**Rattus norvegicus Eef2 Elongation factor 2**

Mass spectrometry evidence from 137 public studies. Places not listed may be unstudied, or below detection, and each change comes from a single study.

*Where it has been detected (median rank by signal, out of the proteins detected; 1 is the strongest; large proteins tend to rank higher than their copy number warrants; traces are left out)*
RCS cells  no. 3 of 3400 (1 study)
heart primordium  no. 10 of 7200 (1 study)
oligodendrocyte precursor cells  no. 7 of 3400 (1 study)
INS-1 cells  no. 9 of 5000 (1 study)
primitive heart tube  no. 14 of 7100 (1 study)
thymus  no. 12 of 3800 (1 study)
cardiac fibroblasts  no. 14 of 2800 (1 study)
INS-1 832/13 cells  no. 16 of 3200 (1 study)
INS-1E cells  no. 22 of 6300 (2 studies, 8 to 37)
ovary  no. 15 of 2400 (1 study)
Sertoli cells  no. 27 of 4400 (1 study)
cultured neuronal cells  no. 36 of 6300 (1 study)
cardiomyocytes  no. 28 of 3500 (4 studies, 15 to 150)
spermatids  no. 31 of 4200 (1 study)
astrocytes  no. 26 of 2200 (2 studies, 16 to 35)
spermatocytes  no. 40 of 4300 (1 study)
cortical neurons  no. 40 of 3300 (2 studies, 23 to 56)
cardiomyocyte-neuron co-culture  no. 37 of 2500 (1 study)
PC12 cells  no. 47 of 3600 (3 studies, 25 to 52)
prostate  no. 54 of 3900 (1 study)
C6 cells  no. 30 of 1100 (2 studies, 25 to 34)
neurointermediate lobe of pituitary  no. 80 of 7400 (2 studies, 69 to 92)
left atrium  no. 79 of 5600 (1 study)
NR8383 cells  no. 64 of 3700 (2 studies, 45 to 83)
NR8383 macrophages  no. 40 of 1300 (1 study)
submandibular gland  no. 76 of 4700 (1 study)
right atrium  no. 85 of 5700 (1 study)
spleen  no. 72 of 2600 (1 study)
left ventricle  no. 120 of 5400 (1 study)
cerebrospinal fluid  no. 52 of 990 (1 study)
liver  no. 94 of 3000 (14 studies, middle half 75 to 110)
lung  no. 120 of 5100 (3 studies, 120 to 140)
heart ventricle  no. 85 of 2100 (1 study)
bone marrow mesenchymal stromal cells  no. 160 of 7300 (1 study)
skin  no. 53 of 780 (1 study)
colon  no. 90 of 1800 (1 study)
testis  no. 120 of 3000 (4 studies, 56 to 130)
right ventricle  no. 120 of 3200 (2 studies, 110 to 140)
cochlea  no. 100 of 2000 (1 study)
medial amygdala  no. 160 of 4500 (1 study)
lateral septum  no. 150 of 3800 (1 study)
R28 cells  no. 160 of 4200 (1 study)
trigeminal ganglion  no. 180 of 4800 (1 study)
plantaris muscle  no. 87 of 1100 (1 study)
skeletal muscle  no. 130 of 2600 (2 studies, 120 to 140)
periodontal ligament  no. 37 of 190 (1 study)
medial prefrontal cortex  no. 180 of 4500 (1 study)
brain  no. 160 of 3200 (9 studies, middle half 150 to 270)
spinal cord  no. 210 of 5500 (4 studies, 19 to 290)
heart left ventricle  no. 170 of 3300 (5 studies, 60 to 310)
neocortex  no. 180 of 3300 (1 study)
heart  no. 140 of 2100 (14 studies, middle half 120 to 220)
cerebellar white matter  no. 240 of 4900 (1 study)
kidney  no. 210 of 4000 (6 studies, 140 to 370)
gastrocnemius muscle  no. 69 of 400 (1 study)
glomerulus  no. 270 of 6200 (1 study)
primary hepatocytes  no. 170 of 2200 (1 study)
biotube graft  no. 140 of 1600 (1 study)
hippocampus  no. 230 of 4000 (11 studies, middle half 200 to 300)
ependymal cells  no. 130 of 1100 (1 study)
cerebellum molecular layer  no. 280 of 5100 (1 study)
muscle  no. 170 of 1400 (1 study)
saliva  no. 84 of 360 (1 study)
frontal cortex  no. 340 of 5800 (2 studies, 140 to 540)
kidney tubules  no. 360 of 5900 (1 study)
tibialis anterior muscle  no. 120 of 640 (1 study)
spinal dorsal horn  no. 210 of 1700 (1 study)
liver microtissues  no. 180 of 880 (1 study)
nucleus accumbens  no. 470 of 5900 (2 studies, 170 to 780)
visual cortex  no. 270 of 1900 (1 study)
bronchoalveolar lavage fluid  no. 160 of 470 (1 study)
cerebral cortex  no. 470 of 3900 (1 study)
urine  no. 370 of 1900 (1 study)
atrial cardiomyocytes  no. 720 of 4400 (1 study)
retina  no. 250 of 520 (2 studies, 130 to 380)
blood  no. 520 of 1400 (1 study)

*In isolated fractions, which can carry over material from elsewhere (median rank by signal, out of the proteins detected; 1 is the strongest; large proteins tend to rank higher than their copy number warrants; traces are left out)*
INS-1E cells, cytoplasm  no. 26 of 6800 (1 study)
cultured neurons, membranes  no. 23 of 2300 (1 study)
L6 myoblasts, membranes  no. 73 of 6200 (1 study)
neonatal ventricular myocytes, culture medium  no. 29 of 620 (1 study)
PC12 cells, culture medium  no. 47 of 1600 (2 studies, 34 to 60)
cultured neuronal cells, culture medium  no. 87 of 2900 (1 study)
C6 cells, culture medium  no. 44 of 630 (1 study)
prefrontal cortex, cytosol  no. 60 of 1200 (2 studies)
cardiomyocytes, membranes and myofilaments  no. 71 of 1500 (1 study)
NR8383 macrophages, culture medium  no. 43 of 540 (1 study)
NR8383 cells, culture medium  no. 44 of 450 (1 study)
right ventricle, mitochondria  no. 130 of 2500 (1 study)
juxtamedullary renal cortex, depleted of abundant proteins  no. 110 of 1500 (1 study)
outer renal cortex, depleted of abundant proteins  no. 110 of 1500 (1 study)
frontal cortex, synaptosomes  no. 250 of 6700 (1 study)
hippocampus, synaptoneurosomes  no. 200 of 3800 (1 study)
spleen, extracellular matrix extract  no. 86 of 480 (1 study)
heart, mitochondria  no. 120 of 790 (1 study)
hippocampus, synaptosomes  no. 210 of 2100 (1 study)
prefrontal cortex, synaptosomes  no. 200 of 1800 (1 study)
prefrontal cortex, non-synaptic mitochondria  no. 150 of 960 (1 study)
prefrontal cortex, synaptosol  no. 150 of 850 (1 study)
primary hepatocytes, culture medium  no. 160 of 720 (1 study)
INS-1E cells, membranes  no. 600 of 9300 (1 study)
striatum, membranes  no. 310 of 2400 (1 study)
spermatids, manchette  no. 300 of 1700 (1 study)
INS-1E cells, nucleus  no. 740 of 9300 (1 study)
liver, microsomes  no. 570 of 5400 (1 study)

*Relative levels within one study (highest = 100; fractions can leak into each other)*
liver 100, testis 78, kidney 61, brain 49
fractions of INS-1E cells: cytoplasm 100, whole 34, nucleus 4, membranes 3

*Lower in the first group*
Torin1 vs untreated, Fam134a knockout — rat RCS chondrosarcoma cells — 1.5-fold (n=4)

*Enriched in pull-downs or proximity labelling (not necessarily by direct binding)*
catalytically inactive Tent5a M1 pull-down vs uninduced control pull-down — anti-HA pull-downs from rat INS-1E cells — 4.3-fold (n=4)

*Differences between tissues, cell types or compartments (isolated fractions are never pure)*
synaptic vesicle fraction vs synaptosome fraction — Rattus norvegicus brain — 8-fold lower (n=3)
brain vs liver — Rattus norvegicus — 2-fold lower (n=3)
defect callus with scaffold vs contralateral bone, diabetic rats, 21 days — femoral bone tissue of rats — 1.4-fold lower (n=4)
cytoplasm vs total lysate — Rattus norvegicus INS-1E cells — 2.2-fold higher (n=3)
membrane fraction vs total lysate — Rattus norvegicus INS-1E cells — 13-fold lower (n=3)
nucleus vs total lysate — Rattus norvegicus INS-1E cells — 9.7-fold lower (n=3)
kidney vs liver — Rattus norvegicus — 1.7-fold lower (n=3)
liver vs brain — Rattus norvegicus — 2.4-fold higher (n=8, technical repeats)
leg muscle vs kidney — Rattus norvegicus — 1.6-fold higher (n=4)
testis vs liver, both fresh frozen — Rattus norvegicus — 2-fold lower (n=4)

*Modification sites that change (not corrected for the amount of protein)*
T54 phosphorylation (P05197): DNP vs untreated — differentiated rat L6 myotubes — 5.9-fold higher (n=4)
T54 phosphorylation (P05197): aripiprazole vs untreated — differentiated rat L6 myotubes — 4.1-fold higher (n=4)
T57 phosphorylation (P05197): DNP vs untreated — differentiated rat L6 myotubes — 3.7-fold higher (n=4)
T59 phosphorylation (P05197): DNP vs untreated — differentiated rat L6 myotubes — 4.3-fold higher (n=4)